**Tc00.1047053509797.40 – isoleucine--tRNA ligase in Trypanosoma cruzi**

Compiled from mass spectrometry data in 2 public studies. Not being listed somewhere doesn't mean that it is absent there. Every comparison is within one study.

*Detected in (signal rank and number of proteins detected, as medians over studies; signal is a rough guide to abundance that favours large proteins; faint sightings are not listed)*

epimastigotes — #460 of 7500 (1 study)
amastigotes — #600 of 4700 (1 study)
trypomastigotes — #730 of 3400 (1 study)
cultured cells — #710 of 1900 (1 study)
cultured cells — #1100 of 1900 (1 study)